Zea mays LOC100193874 60S ribosomal protein L23

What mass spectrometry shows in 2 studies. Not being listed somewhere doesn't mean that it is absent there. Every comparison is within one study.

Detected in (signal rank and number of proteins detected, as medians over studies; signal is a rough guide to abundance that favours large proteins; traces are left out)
  leaf: #200 of 1600 (2 studies, 160 to 240)
  root: #680 of 1000 (1 study)

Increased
  PEG osmotic stress vs control in tolerant line [leaves of popcorn maize seedlings of the osmotic-tolerant inbred line 1824-2]: 2.5-fold (n=3)
  PEG osmotic stress vs control in sensitive line [leaves of popcorn maize seedlings of the osmotic-sensitive inbred line 1877-3]: 7.5-fold (n=3)